Title: ZEAMMB73_Zm00001d009488, ATP synthase subunit beta in Zea mays

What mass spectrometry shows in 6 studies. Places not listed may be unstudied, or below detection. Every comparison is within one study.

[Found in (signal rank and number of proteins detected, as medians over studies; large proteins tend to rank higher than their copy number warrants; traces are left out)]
embryo: no. 93 of 1700 (1 study)
callus: no. 150 of 1400 (1 study)
root (Zea mays with Herbaspirillum seropedicae): no. 170 of 1000 (1 study)
leaf: no. 300 of 1700 (1 study)
root: no. 500 of 1600 (2 studies, 460 to 530)

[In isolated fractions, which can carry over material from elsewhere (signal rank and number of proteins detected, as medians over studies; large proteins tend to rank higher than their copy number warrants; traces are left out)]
root, soluble fraction: no. 110 of 1100 (1 study)

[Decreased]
callus induced from mature embryo (one month) vs mature embryo [callus induced in culture from mature zygotic embryos of maize Tuxpeño VS-535 vs mature zygotic embryos of maize Tuxpeño VS-535]: 2.2× (n=3)